Title: Polar metabolites in human T-cell acute lymphoblastic leukemia cell lines (HILIC LC-MS)

T-cell acute lymphoblastic leukemia lines were grown in suspension in RPMI 1640 with fetal serum, without treatment, and extracted with cold methanol after a saline wash. Polar metabolites were measured with a targeted HILIC method on a triple-quadrupole mass spectrometer in positive ion mode. Each replicate is a distinct cell line.

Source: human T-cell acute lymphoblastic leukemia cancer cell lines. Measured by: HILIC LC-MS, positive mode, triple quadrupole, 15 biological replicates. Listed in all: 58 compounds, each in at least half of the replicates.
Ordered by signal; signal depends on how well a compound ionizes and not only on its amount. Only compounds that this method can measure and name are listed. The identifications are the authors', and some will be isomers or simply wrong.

* Choline
* Proline
* Glutamic acid
* Betaine
* Glutamine
* CAR 2:0
* Arginine
* Isoleucine
* Leucine
* Creatine
* Phenylalanine
* Putrescine
* Glycerophosphocholine
* Taurine
* Butyrylcarnitine or Isobutyrylcarnitine
* Gamma-butyrobetaine
* Histidine
* Thiamine
* CAR 3:0
* Hydroxyproline
* Valine
* Ornithine
* Carnitine
* Asparagine
* Aspartic acid
* Creatinine
* Serine
* Threonine
* Tryptophan
* Valerylcarnitine or Isovalerylcarnitine or 2-Methylbutyroylcarnitine
* Nicotinamide
* GABA
* Symmetric dimethylarginine or Asymmetric dimethylarginine
* Alanine
* Methionine
* Tyrosine
* beta-Alanine
* Dimethylglycine
* Allantoin
* CAR 16:0
* Citrulline
* CAR 3:0;DC
* Methionine sulfoxide
* CAR 6:0
* Glycine
* CAR 18:1
* N-Carbamoyl-beta-alanine
* S-Adenosylhomocysteine
* Xanthosine
* CAR 14:0
* CAR 18:0
* NMMA
* Serotonin
* Heptanoylcarnitine
* CAR 12:0
* CAR 20:4
* Homocysteine
* 5-Hydroxyindoleacetic acid

Choline and proline dominate, with glutamate, betaine, glutamine and acetylcarnitine next. Glycerophosphocholine is relatively prominent, consistent with active phosphatidylcholine turnover. Compounds that ionize poorly in positive mode, such as glycine, are underrepresented.